## Homo sapiens BRD4, Bromodomain-containing protein 4 (entries 1 to 240 of 722)

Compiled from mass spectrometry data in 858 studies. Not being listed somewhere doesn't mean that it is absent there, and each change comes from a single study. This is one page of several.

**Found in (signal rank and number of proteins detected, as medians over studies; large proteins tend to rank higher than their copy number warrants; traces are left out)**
- OCI-Ly1 cells; rank 470 of 7900 (1 study)
- NT2-D1 cells; rank 470 of 5000 (1 study)
- NALM-6 cells; rank 640 of 8100 (1 study)
- JJN-3 cells; rank 790 of 8400 (1 study)
- KBM-7 cells; rank 800 of 7500 (1 study)
- EGI-1 cells; rank 700 of 5800 (1 study)
- fibroblasts (Homo sapiens with Human betaherpesvirus 5); rank 850 of 6900 (1 study)
- MFM223 and MDA-MB-231 cells; rank 870 of 6900 (1 study)
- CD4+ T cells; rank 920 of 7700 (3 studies, 610 to 1600)
- KM12L4a cells; rank 790 of 5600 (1 study)
- embryonic stem cells; rank 900 of 7100 (6 studies, 530 to 2300)
- T-ALL cells; rank 740 of 4800 (2 studies, 690 to 800)
- RC-K8 cells; rank 960 of 7800 (1 study)
- vertebra bone marrow; rank 800 of 5400 (1 study)
- urothelial cells; rank 940 of 7500 (1 study)
- BT-20 cells; rank 980 of 8100 (1 study)
- ovarian clear cell carcinoma cells; rank 870 of 6100 (1 study)
- N/TERT-1 keratinocytes; rank 940 of 6900 (1 study)
- urothelial cells (Homo sapiens with BK polyomavirus); rank 990 of 7500 (1 study)
- HLE-B3 cells; rank 790 of 4600 (1 study)
- embryoid bodies; rank 990 of 7200 (1 study)
- KYSE-270 cells; rank 1100 of 8300 (1 study)
- MEL202 R625G-DEG cells; rank 1000 of 7900 (1 study)
- Flp-In T-REx 293 cells; rank 1100 of 8300 (1 study)
- D283 Med cells; rank 1200 of 9600 (1 study)
- LM2 cells; rank 1000 of 7400 (1 study)
- UT-7 cells; rank 930 of 5900 (1 study)
- SK-N-BE(2) cells (Homo sapiens with Human alphaherpesvirus 3); rank 930 of 5600 (1 study)
- renal proximal tubular epithelial cells (Homo sapiens with BK polyomavirus); rank 1100 of 7500 (1 study)
- renal proximal tubular epithelial cells; rank 1100 of 7500 (1 study)
- iPSC-derived neuronal cells; rank 1100 of 7600 (1 study)
- EOL-1 cells; rank 970 of 5900 (1 study)
- MDA-MB-231-LM2 cells; rank 960 of 5600 (1 study)
- NCI-H929 cells; rank 1200 of 8500 (1 study)
- PNT1A cells; rank 960 of 5300 (1 study)
- CD34+ hematopoietic stem/progenitor cells; rank 1100 of 7000 (1 study)
- MD55A3 cells; rank 1200 of 7700 (1 study)
- SW1990 cells; rank 1100 of 7000 (1 study)
- KG-1a cells; rank 1000 of 6000 (1 study)
- SKM-1 cells; rank 1100 of 6000 (1 study)
- Burkitt lymphoma tumor; rank 950 of 4900 (1 study)
- SF188 cells; rank 740 of 2800 (1 study)
- OCI-AML2 cells; rank 1000 of 5200 (2 studies, 940 to 1100)
- skin tumor; rank 1200 of 6500 (1 study)
- SNU-423 cells; rank 1200 of 6600 (1 study)
- MOLT-4 cells; rank 1100 of 5600 (2 studies)
- NCI-H660 cells; rank 1500 of 9500 (1 study)
- SET-2 cells; rank 1200 of 5900 (1 study)
- stem cell-derived cerebral organoids; rank 1100 of 5600 (1 study)
- testis; rank 1200 of 5700 (1 study)
- peripheral blood mononuclear cells; rank 1200 of 6100 (4 studies, 1000 to 2400)
- Hep3B2.1-7 cells; rank 1300 of 6600 (1 study)
- HEL92.1.7 cells; rank 1200 of 5800 (1 study)
- PL-21 cells; rank 1200 of 5700 (1 study)
- Merkel cell carcinoma xenograft tumor (Homo sapiens with Mus musculus); rank 1700 of 11000 (1 study)
- iPSC-derived neural cells; rank 1500 of 8300 (1 study)
- SEM cells; rank 1500 of 8100 (1 study)
- NB4 cells; rank 1300 of 6000 (1 study)
- induced pluripotent stem cells; rank 1400 of 7300 (18 studies, middle half 1200 to 1600)
- HFFF-TERT fibroblasts (Homo sapiens with Vaccinia virus); rank 1400 of 6900 (2 studies)
- HaCaT cells (Homo sapiens with Human alphaherpesvirus 1); rank 1300 of 5800 (1 study)
- SD-1 cells; rank 1300 of 5700 (1 study)
- SK-N-BE(2) cells; rank 1400 of 6600 (2 studies, 790 to 1900)
- HFFF-TERT fibroblasts; rank 1400 of 6900 (2 studies)
- HFFF2 cells (Homo sapiens with Human betaherpesvirus 5); rank 1400 of 6800 (1 study)
- acute myeloid leukemia cells; rank 1100 of 4300 (1 study)
- MM6 cells; rank 1300 of 5900 (1 study)
- BxPC-3 cells; rank 980 of 3400 (2 studies)
- OCI-AML5 cells; rank 1300 of 5900 (1 study)
- OV231 cells; rank 1400 of 7200 (1 study)
- memory T cells; rank 1300 of 5500 (1 study)
- RS4;11 cells; rank 1300 of 5800 (1 study)
- TIG-3 cells; rank 1400 of 6700 (1 study)
- ME-1 cells; rank 1300 of 5800 (1 study)
- GSC456 glioblastoma stem cells; rank 1500 of 7000 (1 study)
- Mono-Mac-6 cells; rank 1400 of 6000 (1 study)
- A-498 cells; rank 1500 of 7400 (1 study)
- HFFF-TERT fibroblasts (Homo sapiens with Human betaherpesvirus 5); rank 1500 of 7000 (2 studies, 1300 to 1700)
- lentoid bodies; rank 1700 of 8700 (1 study)
- naive T cells; rank 1300 of 5400 (1 study)
- HK-2 cells (Homo sapiens with Severe acute respiratory syndrome coronavirus 2); rank 1200 of 4300 (1 study)
- KM12 cells; rank 1300 of 5500 (2 studies, 960 to 1700)
- fibroblasts (Homo sapiens with Murine respirovirus); rank 1500 of 7300 (1 study)
- K029A cells; rank 1500 of 6600 (1 study)
- iPSC-derived cardiac cells; rank 1500 of 6800 (1 study)
- stem cell-derived islets; rank 1200 of 4700 (1 study)
- Hs 578T cells; rank 1400 of 5600 (2 studies, 640 to 2100)
- LNCaP AI cells; rank 1500 of 6700 (1 study)
- neuroblastoma cells; rank 1100 of 3800 (1 study)
- SIG-M5 cells; rank 1400 of 5800 (1 study)
- RH36 cells; rank 1200 of 4300 (1 study)
- fibroblasts; rank 1600 of 7000 (4 studies, 1400 to 2000)
- JeKo-1 cells; rank 1400 of 5500 (1 study)
- MDA-MB-468 cells; rank 1500 of 6200 (4 studies, 1100 to 2200)
- BT-549 cells; rank 1600 of 7000 (3 studies, 1400 to 2400)
- PLB-985 cells; rank 1400 of 5900 (1 study)
- LP-1 cells; rank 1700 of 8100 (1 study)
- 1321N1 cells; rank 2000 of 11000 (1 study)
- ML-2 cells; rank 1400 of 5800 (1 study)
- U1 cells (Homo sapiens with Human immunodeficiency virus 1); rank 1500 of 6400 (1 study)
- gastric cancer cell lines; rank 1700 of 7500 (1 study)
- SH-SY5Y cells; rank 1700 of 7500 (12 studies, middle half 1300 to 2100)
- T2 cells; rank 1300 of 4700 (1 study)
- HSMM-C3 cells; rank 1200 of 4100 (1 study)
- KG-1 cells; rank 1500 of 6000 (1 study)
- OMM2.3 cells; rank 1100 of 3300 (1 study)
- U937 cells; rank 1400 of 5400 (6 studies, 1100 to 2100)
- HCCLM3 cells; rank 1500 of 5800 (1 study)
- iPSC-derived retinal pigment epithelium; rank 1700 of 7600 (1 study)
- OPM-2 cells; rank 1800 of 8100 (1 study)
- RD cells; rank 1700 of 7700 (2 studies, 1200 to 2200)
- osteosarcoma cells; rank 1700 of 7100 (1 study)
- H9 embryonic stem cells; rank 1300 of 4600 (1 study)
- HFFF2 cells; rank 1600 of 6700 (1 study)
- PeTa cells; rank 1200 of 3700 (1 study)
- trophectoderm-like cells; rank 1900 of 8600 (1 study)
- A431 cells; rank 1800 of 8000 (2 studies, 880 to 2700)
- Panc 10.05 cells; rank 1500 of 5500 (1 study)
- cancer cell lines; rank 1700 of 6900 (2 studies, 830 to 2500)
- AC16 cells (Homo sapiens with Severe acute respiratory syndrome coronavirus 2); rank 1300 of 4400 (1 study)
- BeWo b30 cells; rank 1300 of 4000 (1 study)
- tumor; rank 1600 of 6200 (1 study)
- ABC-1 cells; rank 1200 of 3300 (1 study)
- MEG-01 cells; rank 1700 of 7300 (2 studies, 1500 to 1900)
- hESC-derived organoids; rank 1700 of 7200 (1 study)
- PEO1 cells; rank 1600 of 6300 (1 study)
- kidney tubular epithelial cells; rank 2000 of 9200 (1 study)
- SUM159PT cells; rank 1500 of 5600 (5 studies, 900 to 3200)
- giant cell tumor of bone cells; rank 1700 of 7000 (1 study)
- neural progenitor cells; rank 1700 of 6500 (4 studies, 900 to 2300)
- NCI-H1568 cells; rank 1800 of 7200 (1 study)
- pleura; rank 1600 of 5500 (1 study)
- peripheral blood AML blasts; rank 1600 of 5500 (1 study)
- 22Rv1 cells; rank 1500 of 5200 (5 studies, 1400 to 3400)
- KCNR cells; rank 2000 of 8700 (1 study)
- HMC3 cells; rank 1900 of 8200 (1 study)
- peripheral blood leukemia cells; rank 1600 of 5600 (3 studies, 1400 to 1600)
- cultured cancer cells; rank 1900 of 8300 (1 study)
- neural stem cells; rank 1900 of 8400 (2 studies, 1900 to 2000)
- prostate cancer cells; rank 1900 of 8400 (2 studies, 1800 to 2100)
- VL-17A cells; rank 1700 of 6100 (1 study)
- Kasumi-1 cells; rank 1400 of 4500 (3 studies, 1400 to 2700)
- A549 cells (Homo sapiens with Simian adenovirus Y25 with Severe acute respiratory syndrome coronavirus 2); rank 1700 of 6400 (1 study)
- HFFF-TERT fibroblasts (Homo sapiens with human cytomegalovirus); rank 1600 of 5800 (1 study)
- 143B cells; rank 1400 of 4500 (1 study)
- MV4-11 cells; rank 1700 of 6300 (6 studies, 940 to 2600)
- MAST109 cells; rank 2000 of 8700 (1 study)
- hematopoietic stem cells; rank 1300 of 3500 (1 study)
- thymus; rank 1200 of 3100 (1 study)
- TT cells; rank 2000 of 8100 (1 study)
- Jurkat cells; rank 1700 of 6200 (15 studies, middle half 1600 to 2000)
- SU.86.86 cells; rank 2000 of 7900 (1 study)
- HEK293 cells; rank 1700 of 6100 (41 studies, middle half 1400 to 2100)
- HEK293T cells; rank 1700 of 5600 (37 studies, middle half 1400 to 2200)
- WaGa cells (Homo sapiens with Merkel cell polyomavirus); rank 1400 of 4200 (1 study)
- K562 cells; rank 1700 of 6000 (22 studies, middle half 1500 to 2200)
- fibroblasts (Homo sapiens with human cytomegalovirus); rank 1800 of 6600 (1 study)
- pelvis bone marrow; rank 1700 of 5500 (1 study)
- OCI cells; rank 1200 of 2900 (1 study)
- iPSC-derived myoblasts; rank 1700 of 5700 (1 study)
- SK-BR-3 cells; rank 1700 of 5700 (2 studies, 1400 to 2000)
- iPSC-derived cardiomyocytes; rank 1800 of 6100 (4 studies, 1100 to 2800)
- HaCaT cells; rank 1700 of 5800 (5 studies, 1300 to 2500)
- glioblastoma stem cells; rank 1300 of 3400 (1 study)
- OV81.2 cells; rank 1900 of 7200 (1 study)
- cerebral organoids; rank 1700 of 5400 (9 studies, middle half 1200 to 2800)
- lymphoblastoid cells; rank 1400 of 3600 (2 studies, 1100 to 1600)
- HEK293T cells (Homo sapiens with Severe acute respiratory syndrome coronavirus 2); rank 1700 of 5200 (1 study)
- VCaP cells; rank 1800 of 6300 (2 studies, 1700 to 1900)
- OCI-AML3 cells; rank 1500 of 4300 (3 studies, 1500 to 2400)
- Mast97 cells; rank 2200 of 8700 (1 study)
- HMy2.C1R cells; rank 2000 of 7700 (1 study)
- NBL-S cells; rank 1400 of 3900 (1 study)
- THP-1 cells (Homo sapiens with Semliki Forest virus); rank 1600 of 4900 (1 study)
- THP-1 cells; rank 1700 of 5100 (15 studies, middle half 1400 to 2000)
- hTERT RPE-1 cells; rank 2100 of 7800 (2 studies, 1400 to 2700)
- HAP1 cells; rank 2000 of 7100 (9 studies, middle half 1400 to 2200)
- AML cells; rank 1800 of 5800 (4 studies, 1600 to 2000)
- H441 cells; rank 2000 of 7600 (3 studies, 1600 to 3200)
- COR-L24 cells; rank 2200 of 8500 (1 study)
- RKO cells; rank 1800 of 5600 (8 studies, middle half 1600 to 2000)
- 1BR3-hTERT cells; rank 2000 of 7400 (1 study)
- PC-3 cells; rank 1800 of 6000 (6 studies, 1600 to 3500)
- mammary epithelial and breast cancer cell lines; rank 1600 of 4300 (1 study)
- midbrain organoids; rank 1600 of 4400 (2 studies, 1400 to 1800)
- diffuse intrinsic pontine glioma cells; rank 1200 of 2600 (1 study)
- BT-474 cells; rank 1800 of 5800 (4 studies, 950 to 2500)
- QBI-293 cells; rank 2000 of 7000 (1 study)
- A549-hACE2 cells (Homo sapiens with Severe acute respiratory syndrome coronavirus 2); rank 2000 of 6700 (1 study)
- KMS-34 cells; rank 1600 of 4700 (1 study)
- pericytes (Homo sapiens with Severe acute respiratory syndrome coronavirus 2); rank 1900 of 6500 (1 study)
- T-REx-293 cells; rank 2000 of 7100 (2 studies, 1200 to 2900)
- pancreatic duct-like organoids; rank 1700 of 5000 (2 studies, 1200 to 2200)
- A549-hACE2 cells; rank 2000 of 6700 (1 study)
- A549-ACE2 cells; rank 1800 of 5700 (3 studies, 1800 to 2300)
- Expi293F cells; rank 1400 of 3400 (1 study)
- brainstem organoids; rank 1300 of 3000 (1 study)
- SW620 cells; rank 2000 of 6800 (3 studies, 1600 to 2500)
- A549-ACE2 cells (Homo sapiens with Severe acute respiratory syndrome coronavirus 2); rank 1800 of 5700 (3 studies, 1800 to 2500)
- AMO-1 cells; rank 1500 of 3900 (2 studies, 1400 to 1700)
- iPSC-derived neurons; rank 2000 of 6800 (6 studies, 1500 to 3300)
- OVCAR-3 cells; rank 2300 of 8700 (2 studies, 1700 to 2900)
- MIA PaCa-2 cells; rank 1900 of 6100 (9 studies, middle half 1400 to 2000)
- hepatic progenitor cells; rank 1400 of 3400 (1 study)
- monocytes; rank 1500 of 3900 (1 study)
- A549-ACE2 cells (Homo sapiens with Severe acute respiratory syndrome-related coronavirus); rank 1900 of 5700 (1 study)
- EBC-1 cells; rank 1700 of 5000 (2 studies, 1700 to 1800)
- Ramos cells; rank 1700 of 4500 (3 studies, 1500 to 2000)
- chronic lymphocytic leukemia cells; rank 1500 of 3800 (3 studies, 1200 to 1800)
- blood neutrophils; rank 1600 of 4000 (5 studies, 1000 to 2000)
- 293T cells (Homo sapiens with Severe acute respiratory syndrome coronavirus 2); rank 2200 of 7600 (1 study)
- 293T cells; rank 1800 of 5400 (2 studies, 1500 to 2200)
- CD8+ CAR-T cells; rank 2000 of 6400 (1 study)
- RPMI-8226 cells; rank 2000 of 6200 (2 studies, 1400 to 2600)
- umbilical cord blood; rank 1200 of 2200 (1 study)
- LM3 cells; rank 1800 of 5300 (1 study)
- LS1034 cells; rank 2300 of 7900 (1 study)
- kidney organoids; rank 1500 of 3500 (1 study)
- low-grade serous ovarian carcinoma cell lines; rank 1900 of 5500 (1 study)
- NB1 cells; rank 2300 of 8300 (2 studies, 2100 to 2600)
- HL-60 cells; rank 1900 of 5500 (4 studies, 760 to 2400)
- induced regulatory T cells; rank 1500 of 3500 (1 study)
- pericytes (Homo sapiens with Human immunodeficiency virus 1 with Severe acute respiratory syndrome coronavirus 2); rank 2100 of 6500 (1 study)
- Capan-2 cells; rank 1600 of 3700 (2 studies, 1500 to 1600)
- T cells; rank 1700 of 4600 (4 studies, 1400 to 2300)
- iPS cells; rank 1700 of 4300 (3 studies, 1400 to 2300)
- MCF-7 cells; rank 2000 of 6100 (22 studies, middle half 1500 to 2400)
- 451Lu cells; rank 1600 of 4000 (1 study)
- MO3.13 cells; rank 1100 of 1700 (2 studies, 1000 to 1100)
- T24 cells; rank 2300 of 7700 (2 studies)
- cervical squamous cell carcinoma cells; rank 2100 of 6300 (1 study)
- Calu-3 cells (Homo sapiens with Severe acute respiratory syndrome coronavirus 2); rank 2300 of 7400 (3 studies, 1800 to 4300)
- glioblastoma cells; rank 2200 of 7200 (3 studies, 1800 to 4900)
- ChiPS4 cells; rank 1600 of 3900 (1 study)
- PSN1 cells; rank 2500 of 8900 (1 study)
- HCT-15 cells; rank 2000 of 5900 (2 studies, 1900 to 2100)
- induced neurons; rank 2300 of 7600 (3 studies, 1000 to 2700)
- A375 cells; rank 2000 of 6000 (13 studies, middle half 1700 to 2400)
- SK-MEL-147 cells; rank 2400 of 8000 (1 study)
- NCI-H1975 cells; rank 2400 of 7900 (1 study)